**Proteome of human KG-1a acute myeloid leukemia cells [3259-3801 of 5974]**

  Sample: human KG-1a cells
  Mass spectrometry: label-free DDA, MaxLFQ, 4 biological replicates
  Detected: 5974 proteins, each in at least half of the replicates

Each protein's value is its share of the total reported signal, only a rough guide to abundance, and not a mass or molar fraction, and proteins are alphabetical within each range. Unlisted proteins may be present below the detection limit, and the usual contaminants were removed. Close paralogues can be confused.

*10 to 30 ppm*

| gene | description |
| --- | --- |
| AACS | Acetoacetyl-CoA synthetase |
| AASS | Alpha-aminoadipic semialdehyde synthase, mitochondrial |
| ABCB7 | Iron-sulfur clusters transporter ABCB7, mitochondrial |
| ABCC1 | Multidrug resistance-associated protein 1 |
| ABHD11 | sn-1-specific diacylglycerol lipase ABHD11 |
| ACAD8 | Isobutyryl-CoA dehydrogenase, mitochondrial |
| ACAP1 | Arf-GAP with coiled-coil, ANK repeat and PH domain-containing protein 1 |
| ACBD6 | Acyl-CoA-binding domain-containing protein 6 |
| ACTR8 | Actin-related protein 8 |
| ACY1 | Aminoacylase-1 |
| ACYP1 | Acylphosphatase-1 |
| AGPAT3 | 1-acyl-sn-glycerol-3-phosphate acyltransferase gamma |
| AGTRAP | Type-1 angiotensin II receptor-associated protein |
| AK6 | Adenylate kinase isoenzyme 6 |
| AKAP13 | A-kinase anchor protein 13 |
| AKT2 | RAC-beta serine/threonine-protein kinase |
| ALDH3A2 | Aldehyde dehydrogenase family 3 member A2 |
| ALG8 | Dolichyl pyrophosphate Glc1Man9GlcNAc2 alpha-1,3-glucosyltransferase |
| ALG9 | Alpha-1,2-mannosyltransferase ALG9 |
| ALKBH8 | tRNA (carboxymethyluridine(34)-5-O)-methyltransferase ALKBH8 |
| AMPD3 | AMP deaminase 3 |
| ANAPC2 | Anaphase-promoting complex subunit 2 |
| ANAPC5 | Anaphase-promoting complex subunit 5 |
| ANKFY1 | Rabankyrin-5 |
| ANKRD44 | Serine/threonine-protein phosphatase 6 regulatory ankyrin repeat subunit B |
| ANLN | Anillin |
| ANXA3 | Annexin A3 |
| AP1S2 | AP-1 complex subunit sigma-2 |
| APOE | Apolipoprotein E |
| ARAF | Serine/threonine-protein kinase A-Raf |
| ARFGEF2 | Brefeldin A-inhibited guanine nucleotide-exchange protein 2 |
| ARFIP1 | Arfaptin-1 |
| ARFIP2 | Arfaptin-2 |
| ARHGAP18 | Rho GTPase-activating protein 18 |
| ARHGAP5 | Rho GTPase-activating protein 5 |
| ARL1 | ADP-ribosylation factor-like protein 1 |
| ARMCX3 | Armadillo repeat-containing X-linked protein 3 |
| ARRB2 | Beta-arrestin-2 |
| ASCC2 | Activating signal cointegrator 1 complex subunit 2 |
| ATP2C1 | Calcium-transporting ATPase type 2C member 1 |
| ATP6AP2 | Renin receptor |
| ATP6V0D1 | V-type proton ATPase subunit d 1 |
| ATXN7L3B | Ataxin-7-like protein 3B |
| AURKB | Aurora kinase B |
| AVEN | Cell death regulator Aven |
| BABAM2 | BRISC and BRCA1-A complex member 2 |
| BCKDHB | 2-oxoisovalerate dehydrogenase subunit beta, mitochondrial |
| BCL2 | Apoptosis regulator Bcl-2 |
| BCS1L | Mitochondrial chaperone BCS1 |
| BUB1B | Mitotic checkpoint serine/threonine-protein kinase BUB1 beta |
| BUD31 | Protein BUD31 homolog |
| C19orf25 | UPF0449 protein C19orf25 |
| CAPN2 | Calpain-2 catalytic subunit |
| CASP2 | Caspase-2 |
| CASP7 | Caspase-7 |
| CBFA2T3 | Protein CBFA2T3 |
| CBX4 | E3 SUMO-protein ligase CBX4 |
| CCDC137 | Coiled-coil domain-containing protein 137 |
| CCDC25 | Coiled-coil domain-containing protein 25 |
| CCDC51 | Mitochondrial potassium channel |
| CCDC88C | Protein Daple |
| CCDC93 | Coiled-coil domain-containing protein 93 |
| CCDC97 | Coiled-coil domain-containing protein 97 |
| CCM2 | Cerebral cavernous malformations 2 protein |
| CCNB1 | G2/mitotic-specific cyclin-B1 |
| CD2BP2 | CD2 antigen cytoplasmic tail-binding protein 2 |
| CD3D | T-cell surface glycoprotein CD3 delta chain |
| CD58 | Lymphocyte function-associated antigen 3 |
| CD69 | Early activation antigen CD69 |
| CD96 | T-cell surface protein tactile |
| CDC16 | Cell division cycle protein 16 homolog |
| CDCA2 | Cell division cycle-associated protein 2 |
| CDCA5 | Sororin |
| CDH2 | Cadherin-2 |
| CDK13 | Cyclin-dependent kinase 13 |
| CDK2 | Cyclin-dependent kinase 2 |
| CDK2AP1/CDK2AP2 | Cyclin-dependent kinase 2-associated protein 1 |
| CDK4 | Cyclin-dependent kinase 4 |
| CDK7 | Cyclin-dependent kinase 7 |
| CDK9 | Cyclin-dependent kinase 9 |
| CDS2 | Phosphatidate cytidylyltransferase 2 |
| CELF1 | CUGBP Elav-like family member 1 |
| CENPV | Centromere protein V |
| CEP43 | Centrosomal protein 43 |
| CHD3 | Chromodomain-helicase-DNA-binding protein 3 |
| CHD7 | Chromodomain-helicase-DNA-binding protein 7 |
| CHEK2 | Serine/threonine-protein kinase Chk2 |
| CHMP2A | Charged multivesicular body protein 2a |
| CHMP4A | Charged multivesicular body protein 4a |
| CHMP5 | Charged multivesicular body protein 5 |
| CHRAC1 | Chromatin accessibility complex protein 1 |
| CIB1 | Calcium and integrin-binding protein 1 |
| CIT | Citron Rho-interacting kinase |
| CKS1B | Cyclin-dependent kinases regulatory subunit 1 |
| CLEC16A | Protein CLEC16A |
| CLEC2B | C-type lectin domain family 2 member B |
| CLPTM1L | Lipid scramblase CLPTM1L |
| CNOT11 | CCR4-NOT transcription complex subunit 11 |
| CNOT4 | CCR4-NOT transcription complex subunit 4 |
| CNTRL | Centriolin |
| COA6 | Cytochrome c oxidase assembly factor 6 homolog |
| COG2 | Conserved oligomeric Golgi complex subunit 2 |
| COMMD1 | COMM domain-containing protein 1 |
| COMMD4 | COMM domain-containing protein 4 |
| COMMD8 | COMM domain-containing protein 8 |
| COQ5 | 2-methoxy-6-polyprenyl-1,4-benzoquinol methylase, mitochondrial |
| COQ6 | Ubiquinone biosynthesis monooxygenase COQ6, mitochondrial |
| CPNE2 | Copine-2 |
| CPSF4 | Cleavage and polyadenylation specificity factor subunit 4 |
| CRAT | Carnitine O-acetyltransferase |
| CRBN | Protein cereblon |
| CRTAP | Cartilage-associated protein |
| CRYZL1 | Quinone oxidoreductase-like protein 1 |
| CSNK1D | Casein kinase I isoform delta |
| CTDP1 | RNA polymerase II subunit A C-terminal domain phosphatase |
| CUSTOS | Protein CUSTOS |
| CWF19L2 | CWF19-like protein 2 |
| DBT | Lipoamide acyltransferase component of branched-chain alpha-keto acid dehydrogenase complex, mitochondrial |
| DDA1 | DET1- and DDB1-associated protein 1 |
| DDB2 | DNA damage-binding protein 2 |
| DDX49 | Probable ATP-dependent RNA helicase DDX49 |
| DDX55 | ATP-dependent RNA helicase DDX55 |
| DEGS1 | Sphingolipid delta(4)-desaturase DES1 |
| DHPS | Deoxyhypusine synthase |
| DHX37 | Probable ATP-dependent RNA helicase DHX37 |
| DMAC1 | Distal membrane-arm assembly complex protein 1 |
| DMAC2 | Distal membrane-arm assembly complex protein 2 |
| DMAP1 | DNA methyltransferase 1-associated protein 1 |
| DNAJB12 | DnaJ homolog subfamily B member 12 |
| DNAJC21 | DnaJ homolog subfamily C member 21 |
| DNAJC5 | DnaJ homolog subfamily C member 5 |
| DNMBP | Dynamin-binding protein |
| DNTTIP1 | Deoxynucleotidyltransferase terminal-interacting protein 1 |
| DOCK7 | Dedicator of cytokinesis protein 7 |
| DPH5 | Diphthine methyl ester synthase |
| DPM3 | Dolichol-phosphate mannosyltransferase subunit 3 |
| DPYSL3 | Dihydropyrimidinase-related protein 3 |
| DSCC1 | Sister chromatid cohesion protein DCC1 |
| DYSF | Dysferlin |
| EEF2K | Eukaryotic elongation factor 2 kinase |
| EFR3A | Protein EFR3 homolog A |
| EGLN1 | Egl nine homolog 1 |
| EHHADH | Peroxisomal bifunctional enzyme |
| EIF2AK4 | eIF-2-alpha kinase GCN2 |
| EIF4EBP2 | Eukaryotic translation initiation factor 4E-binding protein 2 |
| ELAVL2/ELAVL4 | ELAV-like protein 2 |
| ELL | RNA polymerase II elongation factor ELL |
| ELMO2 | Engulfment and cell motility protein 2 |
| EMC2 | ER membrane protein complex subunit 2 |
| EMC3 | ER membrane protein complex subunit 3 |
| EMC7 | Endoplasmic reticulum membrane protein complex subunit 7 |
| EMILIN1 | EMILIN-1 |
| EP400 | E1A-binding protein p400 |
| EPDR1 | Mammalian ependymin-related protein 1 |
| EPM2AIP1 | EPM2A-interacting protein 1 |
| ERAL1 | GTPase Era, mitochondrial |
| ERBIN | Erbin |
| ERC1 | ELKS/Rab6-interacting/CAST family member 1 |
| ETFDH | Electron transfer flavoprotein-ubiquinone oxidoreductase, mitochondrial |
| EXOC6 | Exocyst complex component 6 |
| EXOSC1 | Exosome complex component CSL4 |
| F5GX68 |  |
| FAM234A | Protein FAM234A |
| FAM98A | Protein FAM98A |
| FDX1 | Adrenodoxin, mitochondrial |
| FIBP | Acidic fibroblast growth factor intracellular-binding protein |
| FMR1 | Fragile X messenger ribonucleoprotein 1 |
| FN3KRP | Ketosamine-3-kinase |
| FNBP4 | Formin-binding protein 4 |
| FYTTD1 | UAP56-interacting factor |
| GADD45GIP1 | Large ribosomal subunit protein mL64 |
| GALK2 | N-acetylgalactosamine kinase |
| GALNT1 | Polypeptide N-acetylgalactosaminyltransferase 1 |
| GATD1 | Glutamine amidotransferase-like class 1 domain-containing protein 1 |
| GCFC2 | Intron Large complex component GCFC2 |
| GCSAML | Germinal center-associated signaling and motility-like protein |
| GCSH | Glycine cleavage system H protein, mitochondrial |
| GEMIN2 | Gem-associated protein 2 |
| GFRA1 | GDNF family receptor alpha-1 |
| GGA1 | ADP-ribosylation factor-binding protein GGA1 |
| GGA2 | ADP-ribosylation factor-binding protein GGA2 |
| GGA3 | ADP-ribosylation factor-binding protein GGA3 |
| GLTP | Glycolipid transfer protein |
| GMFB | Glia maturation factor beta |
| GMPR | GMP reductase 1 |
| GNB2 | Guanine nucleotide-binding protein G(I)/G(S)/G(T) subunit beta-2 |
| GNG5 | Guanine nucleotide-binding protein G(I)/G(S)/G(O) subunit gamma-5 |
| GNPAT | Dihydroxyacetone phosphate acyltransferase |
| GNPDA1 | Glucosamine-6-phosphate deaminase 1 |
| GNS | N-acetylglucosamine-6-sulfatase |
| GOLGA5 | Golgin subfamily A member 5 |
| GOSR1 | Golgi SNAP receptor complex member 1 |
| GPALPP1 | GPALPP motifs-containing protein 1 |
| GPATCH8 | G patch domain-containing protein 8 |
| GPN1 | GPN-loop GTPase 1 |
| GSE1 | Genetic suppressor element 1 |
| GSK3A | Glycogen synthase kinase-3 alpha |
| GTF2E1 | General transcription factor IIE subunit 1 |
| GTF2H2/GTF2H2C | General transcription factor IIH subunit 2 |
| GTF3C3 | General transcription factor 3C polypeptide 3 |
| GUK1 | Guanylate kinase |
| HACL1 | 2-hydroxyacyl-CoA lyase 1 |
| HAUS1 | HAUS augmin-like complex subunit 1 |
| HAX1 | HCLS1-associated protein X-1 |
| HDAC6 | Protein deacetylase HDAC6 |
| HELZ | Probable helicase with zinc finger domain |
| HEMGN | Hemogen |
| HIGD2A | HIG1 domain family member 2A, mitochondrial |
| ICAM1 | Intercellular adhesion molecule 1 |
| IFIT3 | Interferon-induced protein with tetratricopeptide repeats 3 |
| IFT25 | Intraflagellar transport protein 25 homolog |
| IL2RG | Cytokine receptor common subunit gamma |
| INCENP | Inner centromere protein |
| INTS6 | Integrator complex subunit 6 |
| INTS7 | Integrator complex subunit 7 |
| INTS9 | Integrator complex subunit 9 |
| IPO8 | Importin-8 |
| IRAK4 | Interleukin-1 receptor-associated kinase 4 |
| ISCA2 | Iron-sulfur cluster assembly 2 homolog, mitochondrial |
| ISCU | Iron-sulfur cluster assembly enzyme ISCU |
| ITCH | E3 ubiquitin-protein ligase Itchy homolog |
| ITGAV | Integrin alpha-V |
| JUND | Transcription factor JunD |
| KAT7 | Histone acetyltransferase KAT7 |
| KATNA1 | Katanin p60 ATPase-containing subunit A1 |
| KCMF1 | E3 ubiquitin-protein ligase KCMF1 |
| KDELR1 | ER lumen protein-retaining receptor 1 |
| KDM5B | Lysine-specific demethylase 5B |
| KDSR | 3-ketodihydrosphingosine reductase |
| KGD4 | Alpha-ketoglutarate dehydrogenase component 4 |
| KIF14 | Kinesin-like protein KIF14 |
| KIF20B | Kinesin-like protein KIF20B |
| KMT2D | Histone-lysine N-methyltransferase 2D |
| LAIR1 | Leukocyte-associated immunoglobulin-like receptor 1 |
| LANCL2 | LanC-like protein 2 |
| LDAH | Lipid droplet-associated hydrolase |
| LEMD3 | Inner nuclear membrane protein Man1 |
| LIG4 | DNA ligase 4 |
| LIPA | Lysosomal acid lipase/cholesteryl ester hydrolase |
| LRRC57 | Leucine-rich repeat-containing protein 57 |
| LYPLAL1 | Lysophospholipase-like protein 1 |
| LYSMD2 | LysM and putative peptidoglycan-binding domain-containing protein 2 |
| LZTFL1 | Leucine zipper transcription factor-like protein 1 |
| MAEA | E3 ubiquitin-protein transferase MAEA |
| MAIP1 | m-AAA protease-interacting protein 1, mitochondrial |
| MAP2K4 | Dual specificity mitogen-activated protein kinase kinase 4 |
| MAP2K7 | Dual specificity mitogen-activated protein kinase kinase 7 |
| MAPK3 | Mitogen-activated protein kinase 3 |
| MARS2 | Methionine--tRNA ligase, mitochondrial |
| MBOAT2 | Membrane-bound glycerophospholipid O-acyltransferase 2 |
| MED14 | Mediator of RNA polymerase II transcription subunit 14 |
| MED23 | Mediator of RNA polymerase II transcription subunit 23 |
| METTL1 | tRNA (guanine-N(7)-)-methyltransferase |
| METTL16 | RNA N(6)-adenosine-methyltransferase METTL16 |
| MGAT2 | Alpha-1,6-mannosyl-glycoprotein 2-beta-N-acetylglucosaminyltransferase |
| MGST1 | Microsomal glutathione S-transferase 1 |
| MIPEP | Mitochondrial intermediate peptidase |
| MKKS | Alternative protein MKKS |
| MKRN2 | E3 ubiquitin-protein ligase makorin-2 |
| MLKL | Mixed lineage kinase domain-like protein |
| MLLT1 | Protein ENL |
| MMAB | Corrinoid adenosyltransferase MMAB |
| MORF4L2 | Mortality factor 4-like protein 2 |
| MRPL18 | Large ribosomal subunit protein uL18m |
| MRPL2 | Large ribosomal subunit protein uL2m |
| MRPL20 | Large ribosomal subunit protein bL20m |
| MRPL23 | Large ribosomal subunit protein uL23m |
| MRPL27 | Large ribosomal subunit protein bL27m |
| MRPL30 | Large ribosomal subunit protein uL30m |
| MRPL40 | Large ribosomal subunit protein mL40 |
| MRPL42 | Large ribosomal subunit protein mL42 |
| MRPL54 | Large ribosomal subunit protein mL54 |
| MRPL55 | Large ribosomal subunit protein mL55 |
| MRPL57 | Large ribosomal subunit protein mL63 |
| MRPS10 | Small ribosomal subunit protein uS10m |
| MRPS11 | Small ribosomal subunit protein uS11m |
| MRPS12 | Small ribosomal subunit protein uS12m |
| MRPS14 | Small ribosomal subunit protein uS14m |
| MRPS24 | Small ribosomal subunit protein uS3m |
| MSRA | Mitochondrial peptide methionine sulfoxide reductase |
| MT-ND4 | NADH-ubiquinone oxidoreductase chain 4 |
| MTM1 | Myotubularin |
| MTMR6 | Phosphatidylinositol-3,5-bisphosphate 3-phosphatase MTMR6 |
| MTR | Methionine synthase |
| MYD88 | Myeloid differentiation primary response protein MyD88 |
| MYO5A | Unconventional myosin-Va |
| NAA35 | N-alpha-acetyltransferase 35, NatC auxiliary subunit |
| NACC1 | Nucleus accumbens-associated protein 1 |
| NADSYN1 | Glutamine-dependent NAD(+) synthetase |
| NAGA | Alpha-N-acetylgalactosaminidase |
| NAPG | Gamma-soluble NSF attachment protein |
| NCAPG2 | Condensin-2 complex subunit G2 |
| NCBP2 | Nuclear cap-binding protein subunit 2 |
| NCBP3 | Nuclear cap-binding protein subunit 3 |
| NDC1 | Nucleoporin NDC1 |
| NDUFA12 | NADH dehydrogenase [ubiquinone] 1 alpha subcomplex subunit 12 |
| NDUFA3 | NADH dehydrogenase [ubiquinone] 1 alpha subcomplex subunit 3 |
| NDUFAF3 | NADH dehydrogenase [ubiquinone] 1 alpha subcomplex assembly factor 3 |
| NDUFB1 | NADH dehydrogenase [ubiquinone] 1 beta subcomplex subunit 1 |
| NDUFB5 | NADH dehydrogenase [ubiquinone] 1 beta subcomplex subunit 5, mitochondrial |
| NDUFB8 | NADH dehydrogenase [ubiquinone] 1 beta subcomplex subunit 8, mitochondrial |
| NFU1 | NFU1 iron-sulfur cluster scaffold homolog, mitochondrial |
| NGLY1 | Peptide-N(4)-(N-acetyl-beta-glucosaminyl)asparagine amidase |
| NIF3L1 | NIF3-like protein 1 |
| NLRX1 | NLR family member X1 |
| NMNAT3 | Nicotinamide/nicotinic acid mononucleotide adenylyltransferase 3 |
| NMRAL1 | NmrA-like family domain-containing protein 1 |
| NOA1 | Nitric oxide-associated protein 1 |
| NOM1 | Nucleolar MIF4G domain-containing protein 1 |
| NOP10 | H/ACA ribonucleoprotein complex subunit 3 |
| NOPCHAP1 | NOP protein chaperone 1 |
| NQO2 | Ribosyldihydronicotinamide dehydrogenase [quinone] |
| NT5C | 5'(3')-deoxyribonucleotidase, cytosolic type |
| NTMT1 | N-terminal Xaa-Pro-Lys N-methyltransferase 1 |
| NUB1 | NEDD8 ultimate buster 1 |
| NUDT4 | Diphosphoinositol polyphosphate phosphohydrolase 2 |
| NUDT9 | ADP-ribose pyrophosphatase, mitochondrial |
| OAS3 | 2'-5'-oligoadenylate synthase 3 |
| OCIAD2 | OCIA domain-containing protein 2 |
| OGA | Protein O-GlcNAcase |
| ORC2 | Origin recognition complex subunit 2 |
| ORC4 | Origin recognition complex subunit 4 |
| OSBPL11 | Oxysterol-binding protein-related protein 11 |
| OSBPL5 | Oxysterol-binding protein-related protein 5 |
| OSBPL9 | Oxysterol-binding protein-related protein 9 |
| PARP9 | Protein mono-ADP-ribosyltransferase PARP9 |
| PBK | Lymphokine-activated killer T-cell-originated protein kinase |
| PCIF1 | mRNA (2'-O-methyladenosine-N(6)-)-methyltransferase |
| PCNT | Pericentrin |
| PDLIM2 | PDZ and LIM domain protein 2 |
| PDP1 | [Pyruvate dehydrogenase [acetyl-transferring]]-phosphatase 1, mitochondrial |
| PEX11B | Peroxisomal membrane protein 11B |
| PEX19/DCAF8 | Peroxisomal biogenesis factor 19 |
| PGK2 | Phosphoglycerate kinase 2 |
| PHC2 | Polyhomeotic-like protein 2 |
| PHYKPL | 5-phosphohydroxy-L-lysine phospho-lyase |
| PIEZO1 | Piezo-type mechanosensitive ion channel component 1 |
| PIGK | GPI-anchor transamidase |
| PIK3C3 | Phosphatidylinositol 3-kinase catalytic subunit type 3 |
| PIKFYVE | 1-phosphatidylinositol 3-phosphate 5-kinase |
| PIP4K2B | Phosphatidylinositol 5-phosphate 4-kinase type-2 beta |
| PJA2 | E3 ubiquitin-protein ligase Praja-2 |
| PLBD2 | Putative phospholipase B-like 2 |
| PLCB3 | 1-phosphatidylinositol 4,5-bisphosphate phosphodiesterase beta-3 |
| PLEKHF2 | Pleckstrin homology domain-containing family F member 2 |
| PLEKHO2 | Pleckstrin homology domain-containing family O member 2 |
| PLSCR1 | Phospholipid scramblase 1 |
| POLB | DNA polymerase beta |
| POLR1F | DNA-directed RNA polymerase I subunit RPA43 |
| POLR2D | DNA-directed RNA polymerase II subunit RPB4 |
| POLR2G | DNA-directed RNA polymerase II subunit RPB7 |
| POLR2J/POLR2J2/POLR2J3 | DNA-directed RNA polymerase II subunit RPB11-a |
| POLR3B | DNA-directed RNA polymerase III subunit RPC2 |
| POLR3E | DNA-directed RNA polymerase III subunit RPC5 |
| POM121 | Nuclear envelope pore membrane protein POM 121 |
| PPP2R5E | Serine/threonine-protein phosphatase 2A 56 kDa regulatory subunit epsilon isoform |
| PPP4R1 | Serine/threonine-protein phosphatase 4 regulatory subunit 1 |
| PRKACA | cAMP-dependent protein kinase catalytic subunit alpha |
| PRRC1 | Protein PRRC1 |
| PSD4 | PH and SEC7 domain-containing protein 4 |
| PSEN1 | Presenilin-1 |
| PTEN | Phosphatidylinositol 3,4,5-trisphosphate 3-phosphatase and dual-specificity protein phosphatase PTEN |
| PTGS1 | Prostaglandin G/H synthase 1 |
| PTK2 | Focal adhesion kinase 1 |
| PTPN12 | Tyrosine-protein phosphatase non-receptor type 12 |
| PTPN2 | Tyrosine-protein phosphatase non-receptor type 2 |
| PTPRA | Receptor-type tyrosine-protein phosphatase alpha |
| PYM1 | Partner of Y14 and mago |
| R3HDM1 | R3H domain-containing protein 1 |
| RAB4A | Ras-related protein Rab-4A |
| RAB5B | Ras-related protein Rab-5B |
| RABEP1 | Rab GTPase-binding effector protein 1 |
| RABGAP1 | Rab GTPase-activating protein 1 |
| RABGAP1L | Rab GTPase-activating protein 1-like |
| RABL3 | Rab-like protein 3 |
| RAD18 | E3 ubiquitin-protein ligase RAD18 |
| RAF1 | RAF proto-oncogene serine/threonine-protein kinase |
| RALB | Ras-related protein Ral-B |
| RAP2B | Ras-related protein Rap-2b |
| RBBP9 | Serine hydrolase RBBP9 |
| RBM33 | RNA-binding protein 33 |
| RBM7 | RNA-binding protein 7 |
| RDH13 | Retinol dehydrogenase 13 |
| RDH14 | Retinol dehydrogenase 14 |
| REEP4 | Receptor expression-enhancing protein 4 |
| REPIN1 | DNA-binding protein REPIN1 |
| REXO4 | RNA exonuclease 4 |
| RHOF | Rho-related GTP-binding protein RhoF |
| RIMOC1 | RAB7A-interacting MON1-CCZ1 complex subunit 1 |
| RMDN3 | Regulator of microtubule dynamics protein 3 |
| RMND5A | E3 ubiquitin-protein transferase RMND5A |
| RNF113A | E3 ubiquitin-protein ligase RNF113A |
| RNGTT | mRNA-capping enzyme |
| RPAP1 | RNA polymerase II-associated protein 1 |
| RPS4Y1 | Small ribosomal subunit protein eS4, Y isoform 1 |
| RPS6KB1 | Ribosomal protein S6 kinase beta-1 |
| RPTOR | Regulatory-associated protein of mTOR |
| RPUSD2 | Pseudouridylate synthase RPUSD2 |
| RPUSD4 | Pseudouridylate synthase RPUSD4, mitochondrial |
| RREB1 | Ras-responsive element-binding protein 1 |
| RSBN1L | Lysine-specific demethylase RSBN1L |
| RSRC1 | Serine/Arginine-related protein 53 |
| RSRC2 | Arginine/serine-rich coiled-coil protein 2 |
| RTN1 | Reticulon-1 |
| S100A4 | Protein S100-A4 |
| SACS | Sacsin |
| SAMD9 | Sterile alpha motif domain-containing protein 9 |
| SAP130 | Histone deacetylase complex subunit SAP130 |
| SAR1B | Small COPII coat GTPase SAR1B |
| SCAF1 | Splicing factor, arginine/serine-rich 19 |
| SCARB2 | Lysosome membrane protein 2 |
| SCD | Stearoyl-CoA desaturase |
| SCFD2 | Sec1 family domain-containing protein 2 |
| SCO1 | Protein SCO1 homolog, mitochondrial |
| SCPEP1 | Retinoid-inducible serine carboxypeptidase |
| SDF2 | Stromal cell-derived factor 2 |
| SDHC | Succinate dehydrogenase cytochrome b560 subunit, mitochondrial |
| SEC11C | Signal peptidase complex catalytic subunit SEC11C |
| SEC24A | Protein transport protein Sec24A |
| SELENOF | Selenoprotein F |
| SFXN4 | Sideroflexin-4 |
| SHC1 | SHC-transforming protein 1 |
| SHMT1 | Serine hydroxymethyltransferase, cytosolic |
| SHOC2 | Leucine-rich repeat protein SHOC-2 |
| SIRT2 | NAD-dependent protein deacetylase sirtuin-2 |
| SLC19A1 | Reduced folate transporter |
| SLC2A1 | Solute carrier family 2, facilitated glucose transporter member 1 |
| SLC38A5 | Sodium-coupled neutral amino acid transporter 5 |
| SLC4A2 | Anion exchange protein 2 |
| SLC7A1 | High affinity cationic amino acid transporter 1 |
| SMAD2 | Mothers against decapentaplegic homolog 2 |
| SMARCAD1 | SWI/SNF-related matrix-associated actin-dependent regulator of chromatin subfamily A containing DEAD/H box 1 |
| SMG1 | Serine/threonine-protein kinase SMG1 |
| SMN1 | Survival motor neuron protein |
| SOAT1 | Sterol O-acyltransferase 1 |
| SP3 | Transcription factor Sp3 |
| SPAG7 | Sperm-associated antigen 7 |
| SPC25 | Kinetochore protein Spc25 |
| SPINDOC | Spindlin interactor and repressor of chromatin-binding protein |
| SRP19 | Signal recognition particle 19 kDa protein |
| SRXN1 | Sulfiredoxin-1 |
| STAP1 | Signal-transducing adaptor protein 1 |
| STAT2 | Signal transducer and activator of transcription 2 |
| STK38 | Serine/threonine-protein kinase 38 |
| STK39 | STE20/SPS1-related proline-alanine-rich protein kinase |
| STRN3 | Striatin-3 |
| SUMO3 | Small ubiquitin-related modifier 3 |
| SUN1 | SUN domain-containing protein 1 |
| SUZ12 | Polycomb protein SUZ12 |
| SVIP | Small VCP/p97-interacting protein |
| SYNGR2 | Synaptogyrin-2 |
| SYNJ2BP | Synaptojanin-2-binding protein |
| SYNRG | Synergin gamma |
| TACO1 | Translational activator of cytochrome c oxidase 1 |
| TAF2 | Transcription initiation factor TFIID subunit 2 |
| TAF4 | Transcription initiation factor TFIID subunit 4 |
| TAPBPL | Tapasin-related protein |
| TARBP1 | tRNA (guanosine(18)-2'-O)-methyltransferase TARBP1 |
| TBC1D13 | TBC1 domain family member 13 |
| TBC1D22A | TBC1 domain family member 22A |
| TBC1D23 | TBC1 domain family member 23 |
| TBC1D9B | TBC1 domain family member 9B |
| TCF25 | Ribosome quality control complex subunit TCF25 |
| TCF4 | Transcription factor 4 |
| TDP1 | Tyrosyl-DNA phosphodiesterase 1 |
| TEX2 | Testis-expressed protein 2 |
| TEX264 | Testis-expressed protein 264 |
| TFB1M | Dimethyladenosine transferase 1, mitochondrial |
| TFB2M | Dimethyladenosine transferase 2, mitochondrial |
| TFCP2 | Alpha-globin transcription factor CP2 |
| THEM6 | Protein THEM6 |
| THTPA | Thiamine-triphosphatase |
| TIMM17B | Mitochondrial import inner membrane translocase subunit Tim17-B |
| TIMM23/TIMM23B | Mitochondrial import inner membrane translocase subunit Tim23 |
| TLK2 | Serine/threonine-protein kinase tousled-like 2 |
| TMEM165 | Putative divalent cation/proton antiporter TMEM165 |
| TMEM30A | Cell cycle control protein 50A |
| TMEM41B | Transmembrane protein 41B |
| TNIK | TRAF2 and NCK-interacting protein kinase |
| TOPBP1 | DNA topoisomerase 2-binding protein 1 |
| TOR1A | Torsin-1A |
| TOR4A | Torsin-4A |
| TOX | Thymocyte selection-associated high mobility group box protein TOX |
| TPRKB | EKC/KEOPS complex subunit TPRKB |
| TRAPPC5 | Trafficking protein particle complex subunit 5 |
| TRIM22 | E3 ubiquitin-protein ligase TRIM22 |
| TRIM24 | Transcription intermediary factor 1-alpha |
| TRIM65 | E3 ubiquitin-protein ligase TRIM65 |
| TRPS1 | Zinc finger transcription factor Trps1 |
| TSC22D4 | TSC22 domain family protein 4 |
| TTC27 | Tetratricopeptide repeat protein 27 |
| TTC39C | Tetratricopeptide repeat protein 39C |
| TTF2 | Transcription termination factor 2 |
| TTK | Dual specificity protein kinase TTK |
| TUBA8 | Tubulin alpha-8 chain |
| TUT1 | Speckle targeted PIP5K1A-regulated poly(A) polymerase |
| TXNRD2 | Thioredoxin reductase 2, mitochondrial |
| UBE2A | Ubiquitin-conjugating enzyme E2 A |
| UBE2E2 | Ubiquitin-conjugating enzyme E2 E2 |
| UBE2G1 | Ubiquitin-conjugating enzyme E2 G1 |
| UBE2G2 | Ubiquitin-conjugating enzyme E2 G2 |
| UBE2Q1 | Ubiquitin-conjugating enzyme E2 Q1 |
| UBFD1 | Ubiquitin domain-containing protein UBFD1 |
| UBQLN2 | Ubiquilin-2 |
| UBR2 | E3 ubiquitin-protein ligase UBR2 |
| UBXN6 | UBX domain-containing protein 6 |
| UGDH | UDP-glucose 6-dehydrogenase |
| UNG | Uracil-DNA glycosylase |
| UPF3B | Regulator of nonsense transcripts 3B |
| USE1 | Vesicle transport protein USE1 |
| USP25 | Ubiquitin carboxyl-terminal hydrolase 25 |
| USP28 | Ubiquitin carboxyl-terminal hydrolase 28 |
| USP36 | Ubiquitin carboxyl-terminal hydrolase 36 |
| UTP11 | Probable U3 small nucleolar RNA-associated protein 11 |
| UTP25 | U3 small nucleolar RNA-associated protein 25 homolog |
| VAMP3 | Vesicle-associated membrane protein 3 |
| VAMP5 | Vesicle-associated membrane protein 5 |
| VAV3 | Guanine nucleotide exchange factor VAV3 |
| VKORC1L1 | Vitamin K epoxide reductase complex subunit 1-like protein 1 |
| VMP1 | Vacuole membrane protein 1 |
| VPS35L | VPS35 endosomal protein-sorting factor-like |
| VPS45 | Vacuolar protein sorting-associated protein 45 |
| VPS8 | Vacuolar protein sorting-associated protein 8 homolog |
| WDFY1 | WD repeat and FYVE domain-containing protein 1 |
| WDR44 | WD repeat-containing protein 44 |
| WDR55 | WD repeat-containing protein 55 |
| XRN1 | 5'-3' exoribonuclease 1 |
| YTHDC2 | 3'-5' RNA helicase YTHDC2 |
| ZBTB11 | Zinc finger and BTB domain-containing protein 11 |
| ZCCHC3 | Zinc finger CCHC domain-containing protein 3 |
| ZDHHC5 | Palmitoyltransferase ZDHHC5 |
| ZFAND1 | AN1-type zinc finger protein 1 |
| ZGPAT | Zinc finger CCCH-type with G patch domain-containing protein |
| ZHX1 | Zinc fingers and homeoboxes protein 1 |
| ZMIZ1 | Zinc finger MIZ domain-containing protein 1 |
| ZNF148 | Zinc finger protein 148 |
| ZNF22 | Zinc finger protein 22 |
| ZNF428 | Zinc finger protein 428 |
| ZNF574 | Zinc finger protein 574 |
| ZNF787 | Zinc finger protein 787 |
| ZNG1B | Zinc-regulated GTPase metalloprotein activator 1B |
| ZNHIT6 | Box C/D snoRNA protein 1 |
| ZWINT | Outer kinetochore KNL1 complex subunit ZWINT |